Zcchc3 (Zinc finger CCHC domain-containing protein 3), Mus musculus

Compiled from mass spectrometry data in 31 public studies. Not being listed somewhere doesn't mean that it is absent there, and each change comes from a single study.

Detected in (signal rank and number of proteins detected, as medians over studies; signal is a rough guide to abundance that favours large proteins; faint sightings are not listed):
* embryo head — rank 1000 of 7400 (1 study)
* retinal progenitor cells — rank 1300 of 4700 (1 study)
* head — rank 1500 of 5800 (1 study)
* somites — rank 1800 of 7500 (1 study)
* embryo — rank 1700 of 5700 (1 study)
* anterior presomitic mesoderm — rank 2000 of 7500 (1 study)
* neocortex — rank 1800 of 5100 (1 study)
* posterior presomitic mesoderm — rank 2200 of 7400 (1 study)
* neural stem cells — rank 2200 of 6200 (2 studies, 1900 to 2400)
* blood progenitor cells — rank 2700 of 8300 (1 study)
* cardiac outflow tract — rank 2400 of 6200 (1 study)
* pancreatic epithelial cells — rank 2400 of 5400 (1 study)
* pluripotent stem cells — rank 3200 of 7000 (1 study)
* embryonic stem cells — rank 3400 of 6100 (11 studies, middle half 3200 to 3500)
* gastruloids — rank 3500 of 5000 (1 study)
* embryonic cerebral cortex — rank 4100 of 6200 (2 studies, 3300 to 4900)
* heart — rank 4100 of 6000 (2 studies, 3300 to 4900)

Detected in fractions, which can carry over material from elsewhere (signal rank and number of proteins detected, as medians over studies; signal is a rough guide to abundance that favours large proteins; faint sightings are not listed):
* neocortex, polysomes — rank 180 of 2000 (1 study)
* neocortex, 80S ribosomes — rank 450 of 2200 (1 study)

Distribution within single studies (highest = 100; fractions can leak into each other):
* fractions of neural stem cells: cytosol 100, whole 52, nucleus 17

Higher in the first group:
* 48 h of epiblast-like cell induction vs untreated, in mouse embryonic stem cells (E14TG2a) differentiated towards epiblast-like cells: 3x (n=4)
* 72 h of epiblast-like cell induction vs untreated, in mouse embryonic stem cells (E14TG2a) differentiated towards epiblast-like cells: 3.7x (n=4)
* serum/LIF steady state vs 2iL ground state, in mouse E14Tg2a embryonic stem cells: 3x (n=3)
* epiblast-like stem cells (72 h) vs 2iL ground state, in mouse E14Tg2a embryonic stem cells: 4.1x (n=3)
* 2iL to serum/LIF for 3 days vs 2iL, in mouse E14Tg2a embryonic stem cells: 2.4x (n=3)
* 2iL to serum/LIF for 7 days vs 2iL, in mouse E14Tg2a embryonic stem cells: 2.8x (n=3)
* epiblast-like cells (48 h differentiation) vs naive embryonic stem cells, both wild type, in epiblast-like cells differentiated for 48 h from mouse J1 embryonic stem cells vs naive mouse J1 embryonic stem cells cultured in 2i/LIF: 3.1x (n=3)
* 72 h vs 0 h, in mouse embryonic stem cell-derived gastruloids: 1.6x (n=3)
* 96 h vs 0 h, in mouse embryonic stem cell-derived gastruloids: 2.4x (n=3)
* 120 h vs 0 h, in mouse embryonic stem cell-derived gastruloids: 2.9x (n=3)
* 48 h vs 0 h, in mouse embryonic stem cell-derived gastruloids: 1.8x (n=3)
* Slc6a6 (TauT) knockout vs wild type, in Lin-negative leukemia stem cells sorted from spleens of leukemic mice: 2x (n=5)

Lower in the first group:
* 2i + LIF medium vs serum + LIF medium, in 46C mouse embryonic stem cells: 1.6x (n=2)
* Lsd1 knockout vs wild type, in mouse CCE embryonic stem cells: 1.5x (n=4)
* dTAG-V1 (24 h) vs DMSO, in ZFP143-FKBP knock-in E14 mouse embryonic stem cells: 3.3x (n=4)
* osmotic stress (sucrose 450 mosm/L, 24 h) vs control medium, both Bpgm knockdown, in mouse embryonic fibroblast (MEF) cells: 2.5x (n=5)
* E15.5 vs E14, in neocortex lysate of CD-1 mice: 3x (n=3)
* P0 vs E17, in neocortex lysate of CD-1 mice: 4.1x (n=3)
* E17 vs E15.5, in polysome fraction from neocortex of CD-1 mice: 2.6x (n=3)
* 4 weeks vs 1 week of age, in spleen of C57BL/6J mice: quantified only in 1 week (n=10)

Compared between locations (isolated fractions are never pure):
* BFP-positive vs reporter-negative cells, in FACS-sorted cells from mouse embryonic stem cell-derived gastruloids: 2.1x lower (n=3)
* RFP-positive vs reporter-negative cells, in FACS-sorted cells from mouse embryonic stem cell-derived gastruloids: 1.5x lower (n=3)
* nucleus vs whole cell input, in mouse neural stem cells: 3x lower (n=4)
* nucleus vs cytosol, in mouse neural stem cells: 5.8x lower (n=4)